**prp43 (Probable pre-mRNA-splicing factor ATP-dependent RNA helicase prp43) in Schizosaccharomyces pombe**

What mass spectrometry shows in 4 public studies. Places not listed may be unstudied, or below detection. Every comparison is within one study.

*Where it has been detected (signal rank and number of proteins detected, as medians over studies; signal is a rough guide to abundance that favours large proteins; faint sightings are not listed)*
  cultured cells  rank 730 of 2400 (3 studies, 710 to 1400)

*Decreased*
  phosphate-free medium for 8 h vs before starvation [Schizosaccharomyces pombe whole-cell lysates]: 1.4×
  phosphate-free medium for 12 h vs before starvation [Schizosaccharomyces pombe whole-cell lysates]: 1.4×
  phosphate-free medium for 24 h vs before starvation [Schizosaccharomyces pombe whole-cell lysates]: 1.4×